PC 48:1

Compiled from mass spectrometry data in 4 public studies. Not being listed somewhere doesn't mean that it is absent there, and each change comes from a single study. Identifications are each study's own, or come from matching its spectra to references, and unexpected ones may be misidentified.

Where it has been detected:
medulla (Mus musculus) | 2 studies
midbrain (Mus musculus) | 2 studies
pons (Mus musculus) | 2 studies
thalamus (Mus musculus) | 2 studies
HEK293T cells (Homo sapiens) | 1 study
cerebral cortex (Mus musculus) | 1 study
cerebellum (Mus musculus) | 1 study
hypothalamus (Mus musculus) | 1 study
olfactory bulb (Mus musculus) | 1 study

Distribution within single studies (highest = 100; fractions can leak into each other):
Mus musculus: medulla 100, pons 73, midbrain 24, cerebellum 21, down to hypothalamus 4

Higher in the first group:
HCMV infection vs mock infection, 72 h post-infection, in human foreskin fibroblast (HFF) cells grown to confluence and serum-starved: 6.5× (n=3)
HCMV infection vs mock infection, 96 h post-infection, in human foreskin fibroblast (HFF) cells grown to confluence and serum-starved: 9.2× (n=3)
HCMV infection vs mock infection, 120 h post-infection, in human foreskin fibroblast (HFF) cells grown to confluence and serum-starved: 7.3× (n=3)

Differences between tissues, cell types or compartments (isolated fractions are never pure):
cerebellum vs cerebral cortex, in brain regions of 92-week-old wild-type C57BL/6N mice: 3.4× higher (n=16)